# Serine--tRNA ligase (serS) in Vibrio parahaemolyticus

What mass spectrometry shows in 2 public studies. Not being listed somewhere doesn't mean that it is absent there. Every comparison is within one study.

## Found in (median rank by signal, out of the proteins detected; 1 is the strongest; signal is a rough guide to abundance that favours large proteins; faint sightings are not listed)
• cultured cells [no. 120 of 2200 (1 study)]
• biofilm [no. 110 of 1600 (1 study)]

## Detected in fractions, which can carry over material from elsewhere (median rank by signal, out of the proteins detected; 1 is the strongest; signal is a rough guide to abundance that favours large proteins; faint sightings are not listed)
• cultured cells, culture medium [no. 210 of 790 (1 study)]